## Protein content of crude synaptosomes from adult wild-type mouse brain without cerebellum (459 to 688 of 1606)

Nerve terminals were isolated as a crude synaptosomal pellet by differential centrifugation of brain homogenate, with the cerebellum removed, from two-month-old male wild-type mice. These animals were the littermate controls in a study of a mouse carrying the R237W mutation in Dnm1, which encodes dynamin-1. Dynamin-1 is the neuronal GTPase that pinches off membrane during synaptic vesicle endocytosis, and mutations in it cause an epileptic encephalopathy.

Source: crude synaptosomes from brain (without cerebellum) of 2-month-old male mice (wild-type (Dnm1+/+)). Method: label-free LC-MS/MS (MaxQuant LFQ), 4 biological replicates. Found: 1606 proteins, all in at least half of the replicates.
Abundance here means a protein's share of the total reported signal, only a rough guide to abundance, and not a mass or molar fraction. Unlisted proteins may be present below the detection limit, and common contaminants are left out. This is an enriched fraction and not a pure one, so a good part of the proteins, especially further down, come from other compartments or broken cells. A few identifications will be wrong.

Ak1 (Adenylate kinase isoenzyme 1): 0.022%, usual location: cytoplasm; Cct6a (T-complex protein 1 subunit zeta): 0.022%, usual location: cytoplasm; Atp6v0c (V-type proton ATPase 16 kDa proteolipid subunit c): 0.022%, seen in 3 of 4, usual location: cytoplasmic vesicle and clathrin-coated vesicle membrane; Pfn1 (Profilin-1): 0.022%, usual location: cytoplasm and cytoskeleton; Mpc2 (Mitochondrial pyruvate carrier 2): 0.022%, usual location: mitochondrion; Nme1 (Nucleoside diphosphate kinase A): 0.022%, usual location: cytoplasm and nucleus; Etfdh (Electron transfer flavoprotein-ubiquinone oxidoreductase, mitochondrial): 0.022%, usual location: mitochondrion; Rab5c (Ras-related protein Rab-5C): 0.022%, usual location: cell membrane and early endosome membrane; Hsph1 (Heat shock protein 105 kDa): 0.022%, usual location: cytoplasm and nucleus; Lin7a (Protein lin-7 homolog A): 0.022%, usual location: cell membrane and basolateral cell membrane; Arpc2 (Actin-related protein 2/3 complex subunit 2): 0.022%, usual location: cytoplasm and cytoskeleton; Cyrib (CYFIP-related Rac1 interactor B): 0.022%, usual location: membrane and mitochondrion; Ndufb11 (NADH dehydrogenase [ubiquinone] 1 beta subcomplex subunit 11, mitochondrial): 0.022%, usual location: mitochondrion; Cmpk1 (UMP-CMP kinase): 0.021%, usual location: nucleus and cytoplasm; Ndufs5 (NADH dehydrogenase [ubiquinone] iron-sulfur protein 5): 0.021%, usual location: mitochondrion; Septin9 (Septin-9): 0.021%, usual location: cytoplasm and cytoskeleton; Mcu (Calcium uniporter protein, mitochondrial): 0.021%, usual location: mitochondrion; Trap1 (Heat shock protein 75 kDa, mitochondrial): 0.021%, usual location: mitochondrion; Arfgap1 (ADP-ribosylation factor GTPase-activating protein 1): 0.021%, usual location: cytoplasm and Golgi; Bphl (Serine hydrolase BPHL): 0.021%, usual location: mitochondrion; Necap1 (Adaptin ear-binding coat-associated protein 1): 0.021%, usual location: cytoplasmic vesicle and clathrin-coated vesicle membrane; Mapk1 (Mitogen-activated protein kinase 1): 0.02%, usual location: cytoplasm and cytoskeleton; Gad2 (Glutamate decarboxylase 2): 0.02%, usual location: cytoplasm and cytosol; Agk (Acylglycerol kinase, mitochondrial): 0.02%, usual location: mitochondrion; Maob (Amine oxidase [flavin-containing] B): 0.02%, usual location: mitochondrion; Cand1 (Cullin-associated NEDD8-dissociated protein 1): 0.02%, usual location: cytoplasm and nucleus.
Ndrg3 (Protein NDRG3): 0.02%; Gria3 (Glutamate receptor 3): 0.02%, usual location: cell membrane and postsynaptic cell membrane; Uqcr10 (Cytochrome b-c1 complex subunit 9): 0.02%, usual location: mitochondrion; Caskin1 (Caskin-1): 0.02%, usual location: cytoplasm; Shank2 (SH3 and multiple ankyrin repeat domains protein 2): 0.02%, usual location: apical cell membrane and cytoplasm; Mpst (3-mercaptopyruvate sulfurtransferase): 0.02%, usual location: cytoplasm and mitochondrion; Park7 (Parkinson disease protein 7 homolog): 0.02%, usual location: cell membrane and cytoplasm; Acsbg1 (Long-chain-fatty-acid--CoA ligase ACSBG1): 0.019%, usual location: cytoplasm and cytoplasmic vesicle; Add2 (Beta-adducin): 0.019%, usual location: cytoplasm and cytoskeleton; Gnas (Guanine nucleotide-binding protein G(s) subunit alpha isoforms short): 0.019%, usual location: cell membrane; Git1 (ARF GTPase-activating protein GIT1): 0.019%, usual location: cytoplasm and presynapse; Dctn1 (Dynactin subunit 1): 0.019%, usual location: cytoplasm and cytoskeleton; Acot9/Acot10 (Acyl-coenzyme A thioesterase 9, mitochondrial): 0.019%, usual location: mitochondrion; Rhoa/Rhoc (Transforming protein RhoA): 0.019%, usual location: cell membrane and cytoplasm; Actn4 (Alpha-actinin-4): 0.019%, usual location: nucleus and cytoplasm; Hepacam (Hepatic and glial cell adhesion molecule): 0.019%, usual location: cytoplasm and cell membrane; Vapa (Vesicle-associated membrane protein-associated protein A): 0.019%, usual location: endoplasmic reticulum and cell membrane; Lrrc7 (Leucine-rich repeat-containing protein 7): 0.019%, usual location: cytoplasm and postsynaptic density; Exog (Nuclease EXOG, mitochondrial): 0.019%, usual location: mitochondrion; Iqsec2 (IQ motif and SEC7 domain-containing protein 2): 0.019%, usual location: cytoplasm; Nrcam (Neuronal cell adhesion molecule): 0.019%, usual location: cell membrane and cell projection; Pygm (Glycogen phosphorylase, muscle form): 0.019%; Rab1b (Ras-related protein Rab-1B): 0.019%, usual location: cytoplasm and membrane; Cct8 (T-complex protein 1 subunit theta): 0.019%, usual location: cytoplasm and cytoskeleton; Dlg3 (Disks large homolog 3): 0.019%; Ndufa3 (NADH dehydrogenase [ubiquinone] 1 alpha subcomplex subunit 3): 0.019%, seen in 2 of 4, usual location: mitochondrion.
Palm (Paralemmin-1): 0.018%, usual location: cell membrane and cell projection; Grin2b (Glutamate receptor ionotropic, NMDA 2B): 0.018%, usual location: cell membrane and postsynaptic cell membrane; Cct4 (T-complex protein 1 subunit delta): 0.018%, usual location: cytoplasm and melanosome; Wasf1 (Actin-binding protein WASF1): 0.018%, usual location: cytoplasm and cytoskeleton; Ppp3cb (Serine/threonine-protein phosphatase 2B catalytic subunit beta isoform): 0.018%, usual location: cytoplasm; Pccb (Propionyl-CoA carboxylase beta chain, mitochondrial): 0.018%, usual location: mitochondrion; Shank1 (SH3 and multiple ankyrin repeat domains protein 1): 0.018%, usual location: cytoplasm and synapse; Gdap1l1 (Ganglioside-induced differentiation-associated protein 1-like 1): 0.018%; Ptprs (Receptor-type tyrosine-protein phosphatase S): 0.018%, usual location: cell membrane and cell projection; Arhgap1 (Rho GTPase-activating protein 1): 0.018%, usual location: cytoplasm; Ppp1r7 (Protein phosphatase 1 regulatory subunit 7): 0.018%, usual location: nucleus; Cct7 (T-complex protein 1 subunit eta): 0.017%, usual location: cytoplasm; Ap2s1 (AP-2 complex subunit sigma): 0.017%, usual location: cell membrane and membrane; Mthfd1l (Monofunctional C1-tetrahydrofolate synthase, mitochondrial): 0.017%, usual location: mitochondrion; Apoo (MICOS complex subunit Mic26): 0.017%, usual location: mitochondrion and endoplasmic reticulum; Akr1a1 (Aldo-keto reductase family 1 member A1): 0.017%, usual location: cytoplasm and cytosol; Fabp3 (Fatty acid-binding protein, heart): 0.017%, usual location: cytoplasm; Hpca (Neuron-specific calcium-binding protein hippocalcin): 0.017%, usual location: cytoplasm and cytosol; Ttyh1 (Protein tweety homolog 1): 0.017%, usual location: cell membrane; Psd3 (PH and SEC7 domain-containing protein 3): 0.017%, usual location: cell membrane and cell projection; Dclk1 (Serine/threonine-protein kinase DCLK1): 0.017%; Fech (Ferrochelatase, mitochondrial): 0.017%, usual location: mitochondrion; Idh1 (Isocitrate dehydrogenase [NADP] cytoplasmic): 0.017%, usual location: cytoplasm and cytosol; Canx (Calnexin): 0.017%, usual location: endoplasmic reticulum and mitochondrion; Mfn2 (Mitofusin-2): 0.017%, usual location: mitochondrion; Pitpna (Phosphatidylinositol transfer protein alpha isoform): 0.017%, usual location: cytoplasm and nucleus.
Me3 (NADP-dependent malic enzyme, mitochondrial): 0.017%, usual location: mitochondrion; Map2 (Microtubule-associated protein 2): 0.017%, usual location: cytoplasm and cytoskeleton; Dnm3 (Dynamin-3): 0.016%, usual location: cytoplasm and cytoskeleton; Mapre1 (Microtubule-associated protein RP/EB family member 1): 0.016%, usual location: cytoplasm and cytoskeleton; Gmfb (Glia maturation factor beta): 0.016%; Eif4a1 (Eukaryotic initiation factor 4A-I): 0.016%, usual location: cytoplasm and perinuclear region; Cttn (Src substrate cortactin): 0.016%, usual location: cytoplasm and cytoskeleton; Nefh (Neurofilament heavy polypeptide): 0.016%, usual location: cytoplasm and cytoskeleton; Ube2v1 (Ubiquitin-conjugating enzyme E2 variant 1): 0.016%, usual location: nucleus; Asrgl1 (Isoaspartyl peptidase/L-asparaginase): 0.016%, usual location: cytoplasm; Tcp1 (T-complex protein 1 subunit alpha): 0.016%, usual location: cytoplasm and cytosol; Camk2g (Calcium/calmodulin-dependent protein kinase type II subunit gamma): 0.016%, usual location: sarcoplasmic reticulum membrane; Ak4 (Adenylate kinase 4, mitochondrial): 0.016%, usual location: mitochondrion; Cntnap1 (Contactin-associated protein 1): 0.016%, usual location: membrane and cell junction; Pfkl (ATP-dependent 6-phosphofructokinase, liver type): 0.016%, usual location: cytoplasm; Slc8a2 (Sodium/calcium exchanger 2): 0.016%, usual location: cell membrane and basolateral cell membrane; Slc32a1 (Vesicular inhibitory amino acid transporter): 0.016%, usual location: cytoplasmic vesicle membrane and presynapse; Abi1 (Abl interactor 1): 0.016%, usual location: cytoplasm and nucleus; Cct5 (T-complex protein 1 subunit epsilon): 0.016%, usual location: cytoplasm and cytoskeleton; Ube2n (Ubiquitin-conjugating enzyme E2 N): 0.016%, usual location: nucleus and cytoplasm; Nherf1 (Na(+)/H(+) exchange regulatory cofactor NHE-RF1): 0.016%, usual location: cytoplasm and apical cell membrane; Kpnb1 (Importin subunit beta-1): 0.015%, usual location: cytoplasm and nucleus; Ap1b1 (AP-1 complex subunit beta-1): 0.015%, usual location: cytoplasmic vesicle and clathrin-coated vesicle membrane; Pdk3 ([Pyruvate dehydrogenase (acetyl-transferring)] kinase isozyme 3, mitochondrial): 0.015%, usual location: mitochondrion; Ganab (Neutral alpha-glucosidase AB): 0.015%, usual location: endoplasmic reticulum and Golgi; Rims1 (Regulating synaptic membrane exocytosis protein 1): 0.015%, usual location: cell membrane and synapse.
Pkp4 (Plakophilin-4): 0.015%, usual location: cell junction and desmosome; Coro1c (Coronin-1C): 0.015%, usual location: cell membrane and cell projection; Chchd6 (MICOS complex subunit Mic25): 0.015%, usual location: mitochondrion; Acadvl (Very long-chain specific acyl-CoA dehydrogenase, mitochondrial): 0.015%, usual location: mitochondrion; Tmem65 (Transmembrane protein 65): 0.015%, usual location: cell membrane and mitochondrion; Tmod2 (Tropomodulin-2): 0.015%, usual location: cytoplasm and cytoskeleton; Agap2 (Arf-GAP with GTPase, ANK repeat and PH domain-containing protein 2): 0.015%, usual location: cytoplasm and nucleus; Nfs1 (Cysteine desulfurase): 0.015%, usual location: mitochondrion; Kiaa1671 (Uncharacterized protein KIAA1671): 0.015%; Nrxn3 (Neurexin-3): 0.015%, usual location: presynaptic cell membrane; Acadm (Medium-chain specific acyl-CoA dehydrogenase, mitochondrial): 0.015%, usual location: mitochondrion; Mpp2 (MAGUK p55 subfamily member 2): 0.015%, usual location: cell projection and dendrite; Tspan7 (Tetraspanin-7): 0.015%, seen in 3 of 4, usual location: membrane; Cntnap2 (Contactin-associated protein-like 2): 0.015%, usual location: membrane and cell projection; Hadh (Hydroxyacyl-coenzyme A dehydrogenase, mitochondrial): 0.015%, usual location: mitochondrion and nucleus; Kcnab2 (Voltage-gated potassium channel subunit beta-2): 0.015%, usual location: cytoplasm and membrane; H2bc7/H2bc18/Hist1h2bp/… (Histone H2B type 1-F/J/L): 0.015%, usual location: nucleus and chromosome; Gad1 (Glutamate decarboxylase 1): 0.015%; Flot1 (Flotillin-1): 0.014%, usual location: cell membrane and endosome; Impa1 (Inositol monophosphatase 1): 0.014%, usual location: cytoplasm; Rab5a (Ras-related protein Rab-5A): 0.014%, usual location: cell membrane and early endosome membrane; Ezr (Ezrin): 0.014%, usual location: apical cell membrane and cell projection; Sorbs2 (Sorbin and SH3 domain-containing protein 2): 0.014%, usual location: cytoplasm and perinuclear region; Shisa7 (Protein shisa-7): 0.014%, usual location: postsynaptic density membrane; Nrxn1 (Neurexin-1): 0.014%, usual location: presynaptic cell membrane; Dbn1 (Drebrin): 0.014%, usual location: cytoplasm and cell projection.
Rhog (Rho-related GTP-binding protein RhoG): 0.014%, usual location: cell membrane; Hibadh (3-hydroxyisobutyrate dehydrogenase, mitochondrial): 0.014%, usual location: mitochondrion; Kif5c (Kinesin heavy chain isoform 5C): 0.014%, usual location: cytoplasm and cytoskeleton; Esd (S-formylglutathione hydrolase): 0.014%, usual location: cytoplasm and cytoplasmic vesicle; Ndufs6 (NADH dehydrogenase [ubiquinone] iron-sulfur protein 6, mitochondrial): 0.014%, usual location: mitochondrion; Gnaz (Guanine nucleotide-binding protein G(z) subunit alpha): 0.014%, usual location: membrane; Clasp2 (CLIP-associating protein 2): 0.014%, usual location: cytoplasm and cytoskeleton; Stoml2 (Stomatin-like protein 2, mitochondrial): 0.014%, usual location: cell membrane and mitochondrion; Acot13 (Acyl-coenzyme A thioesterase 13): 0.014%, usual location: cytoplasm and cytosol; Tnr (Tenascin-R): 0.014%, usual location: secreted and extracellular space; Kiaa0513 (Uncharacterized protein KIAA0513): 0.014%; Ap3b2 (AP-3 complex subunit beta-2): 0.014%, usual location: cytoplasmic vesicle and clathrin-coated vesicle membrane; Gdap1 (Ganglioside-induced differentiation-associated protein 1): 0.014%, usual location: mitochondrion and cytoplasm; Dbnl (Drebrin-like protein): 0.014%, usual location: cytoplasm and cytoskeleton; Sgip1 (SH3-containing GRB2-like protein 3-interacting protein 1): 0.014%, usual location: membrane and clathrin-coated pit; Psma7 (Proteasome subunit alpha type-7): 0.013%, usual location: cytoplasm and nucleus; Cpe (Carboxypeptidase E): 0.013%, usual location: cytoplasmic vesicle and secretory vesicle; Phyhipl (Phytanoyl-CoA hydroxylase-interacting protein-like): 0.013%; Dstn (Destrin): 0.013%; Naxd (ATP-dependent (S)-NAD(P)H-hydrate dehydratase): 0.013%, usual location: mitochondrion; Syt7 (Synaptotagmin-7): 0.013%, usual location: cell membrane and presynaptic cell membrane; Pgam5 (Serine/threonine-protein phosphatase PGAM5, mitochondrial): 0.013%, usual location: mitochondrion; Alcam (CD166 antigen): 0.013%, usual location: cell membrane and cell projection; Pafah1b1 (Platelet-activating factor acetylhydrolase IB subunit beta): 0.013%, usual location: cytoplasm and cytoskeleton; Csrp1 (Cysteine and glycine-rich protein 1): 0.013%, seen in 3 of 4, usual location: nucleus; Atp8a1 (Phospholipid-transporting ATPase IA): 0.013%, usual location: cytoplasmic vesicle and secretory vesicle.
Slc25a1 (Tricarboxylate transport protein, mitochondrial): 0.013%, usual location: mitochondrion; Fahd2a (Oxaloacetate tautomerase Fahd2a, mitochondrial): 0.013%, usual location: mitochondrion; P4hb (Protein disulfide-isomerase): 0.013%, usual location: endoplasmic reticulum and melanosome; Dynll2 (Dynein light chain 2, cytoplasmic): 0.013%, usual location: cytoplasm and cytoskeleton; Dnaja1 (DnaJ homolog subfamily A member 1): 0.013%, usual location: membrane and cytoplasm; Mgst3 (Glutathione S-transferase 3, mitochondrial): 0.013%, usual location: mitochondrion; Icam5 (Intercellular adhesion molecule 5): 0.013%, usual location: membrane; Gpr158 (Metabotropic glycine receptor): 0.013%, usual location: cell membrane and postsynaptic cell membrane; Cdh13 (Cadherin-13): 0.013%, usual location: cell membrane and cytoplasm; Cyb5r3 (NADH-cytochrome b5 reductase 3): 0.013%, usual location: endoplasmic reticulum and mitochondrion; Aldh4a1 (Delta-1-pyrroline-5-carboxylate dehydrogenase, mitochondrial): 0.013%, usual location: mitochondrion; Napa (Alpha-soluble NSF attachment protein): 0.013%, usual location: cell membrane; Pde2a (cGMP-dependent 3',5'-cyclic phosphodiesterase): 0.013%, usual location: cytoplasm and mitochondrion; Mpc1 (Mitochondrial pyruvate carrier 1): 0.013%, seen in 3 of 4, usual location: mitochondrion; Stum (Protein stum homolog): 0.013%, seen in 3 of 4, usual location: membrane; Cadm1 (Cell adhesion molecule 1): 0.013%, usual location: cell membrane and synaptic cell membrane; Ppp1ca (Serine/threonine-protein phosphatase PP1-alpha catalytic subunit): 0.013%, usual location: cytoplasm and nucleus; Scrn1 (Secernin-1): 0.013%, usual location: cytoplasm; Tln2 (Talin-2): 0.012%, usual location: cytoplasm and cell junction; H2AC14/H2AC12/H2AC20/… (Histone H2A type 1-J): 0.012%, usual location: nucleus and chromosome; Vat1l (Synaptic vesicle membrane protein VAT-1 homolog-like): 0.012%; Acadsb (Short/branched chain specific acyl-CoA dehydrogenase, mitochondrial): 0.012%, usual location: mitochondrion; Mtarc2 (Mitochondrial amidoxime reducing component 2): 0.012%, usual location: mitochondrion and peroxisome; Flot2 (Flotillin-2): 0.012%, usual location: cell membrane and membrane; Anxa5 (Annexin A5): 0.012%; Scn2a (Sodium channel protein type 2 subunit alpha): 0.012%, usual location: cell membrane.
Mff (Mitochondrial fission factor): 0.012%, usual location: mitochondrion and peroxisome; Nsfl1c (NSFL1 cofactor p47): 0.012%, usual location: nucleus and Golgi; Gphn (Gephyrin): 0.012%, usual location: postsynaptic cell membrane and cell membrane; Mapre2 (Microtubule-associated protein RP/EB family member 2): 0.012%, usual location: cytoplasm and cytoskeleton; Basp1 (Brain acid soluble protein 1): 0.012%, seen in 3 of 4, usual location: cell membrane and cell projection; Mccc1 (Methylcrotonoyl-CoA carboxylase subunit alpha, mitochondrial): 0.012%, usual location: mitochondrion; Skt (Sickle tail protein): 0.012%, usual location: cytoplasm and cytoskeleton; Nlgn3 (Neuroligin-3): 0.012%, usual location: cell membrane and synapse; Add3 (Gamma-adducin): 0.012%, usual location: cytoplasm and cytoskeleton; Dlgap2 (Disks large-associated protein 2): 0.012%, usual location: cell membrane and postsynaptic density; Psma1 (Proteasome subunit alpha type-1): 0.012%, usual location: cytoplasm and nucleus; Pdxp (Chronophin): 0.012%, usual location: cytoplasm and cytosol; Gpd1l (Glycerol-3-phosphate dehydrogenase 1-like protein): 0.011%, usual location: cytoplasm; Hagh (Hydroxyacylglutathione hydrolase, mitochondrial): 0.011%, usual location: mitochondrion and cytoplasm; Slc12a2 (Solute carrier family 12 member 2): 0.011%, usual location: basolateral cell membrane; Mccc2 (Methylcrotonoyl-CoA carboxylase beta chain, mitochondrial): 0.011%, usual location: mitochondrion; Pabpc1 (Polyadenylate-binding protein 1): 0.011%, usual location: cytoplasm and stress granule; Gabrb3 (Gamma-aminobutyric acid receptor subunit beta-3): 0.011%, usual location: postsynaptic cell membrane and cell membrane; Actn2 (Alpha-actinin-2): 0.011%, usual location: cytoplasm and myofibril; Dmtn (Dematin): 0.011%, usual location: cytoplasm and cytosol; Cask (Peripheral plasma membrane protein CASK): 0.011%, usual location: nucleus and cytoplasm; Ppa1 (Inorganic pyrophosphatase): 0.011%, usual location: cytoplasm; Vapb (Vesicle-associated membrane protein-associated protein B): 0.011%, usual location: endoplasmic reticulum; Glod4 (Glyoxalase domain-containing protein 4): 0.011%, usual location: mitochondrion; Ddt (D-dopachrome decarboxylase): 0.011%, usual location: cytoplasm; Dnajc11 (DnaJ homolog subfamily C member 11): 0.011%, usual location: mitochondrion.
Rufy3 (Protein RUFY3): 0.011%, usual location: cytoplasm and endomembrane system; Dnaja2 (DnaJ homolog subfamily A member 2): 0.011%, usual location: membrane; Eef1g (Elongation factor 1-gamma): 0.011%; Rogdi (Protein rogdi homolog): 0.011%, usual location: nucleus and presynapse; Ppp1r9b (Neurabin-2): 0.011%, usual location: cytoplasm and cytoskeleton; Grm3 (Metabotropic glutamate receptor 3): 0.011%, usual location: cell membrane; Hdhd2 (Haloacid dehalogenase-like hydrolase domain-containing protein 2): 0.011%; Ndufb7 (NADH dehydrogenase [ubiquinone] 1 beta subcomplex subunit 7): 0.011%, usual location: mitochondrion; Mtch1 (Mitochondrial carrier homolog 1): 0.011%, usual location: mitochondrion; Ndrg1 (Protein NDRG1): 0.011%, usual location: cytoplasm and cytosol; Pin1 (Peptidyl-prolyl cis-trans isomerase NIMA-interacting 1): 0.011%, usual location: nucleus and cytoplasm; Slc25a23 (Mitochondrial adenyl nucleotide antiporter SLC25A23): 0.011%, usual location: mitochondrion; Pip4k2a (Phosphatidylinositol 5-phosphate 4-kinase type-2 alpha): 0.011%, usual location: cell membrane and nucleus; Ap3m2 (AP-3 complex subunit mu-2): 0.011%, usual location: Golgi and cytoplasmic vesicle membrane; Acad9 (Complex I assembly factor ACAD9, mitochondrial): 0.011%, usual location: mitochondrion; Dpp10 (Inactive dipeptidyl peptidase 10): 0.011%, usual location: cell membrane; Septin2 (Septin-2): 0.011%, usual location: cytoplasm and cytoskeleton; Arpc5l (Actin-related protein 2/3 complex subunit 5-like protein): 0.011%, seen in 3 of 4, usual location: cytoplasm and cytoskeleton; Arpc4 (Actin-related protein 2/3 complex subunit 4): 0.011%, usual location: cytoplasm and cytoskeleton; Kif2a (Kinesin-like protein KIF2A): 0.011%, usual location: cytoplasm and cytoskeleton; Otub1 (Ubiquitin thioesterase OTUB1): 0.01%, usual location: cytoplasm; Rhot1 (Mitochondrial Rho GTPase 1): 0.01%, usual location: mitochondrion.